== I79_009906, N-acylneuraminate cytidylyltransferase, Cricetulus griseus ==

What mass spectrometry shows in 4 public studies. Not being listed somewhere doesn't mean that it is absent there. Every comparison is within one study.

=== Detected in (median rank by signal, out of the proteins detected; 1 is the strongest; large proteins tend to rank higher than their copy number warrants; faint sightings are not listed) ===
- CHO-K1 cells — rank 1200 of 4400 (3 studies, 1000 to 2000)
- CHO-K1GS cells — rank 1800 of 4700 (1 study)
- V79 cells — rank 1500 of 2200 (1 study)

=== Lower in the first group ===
- stationary phase (168 h) vs exponential growth phase (96 h) — non-antibody-producing CHO-K1GS cells grown in shake-flask culture — 1.7x (n=4)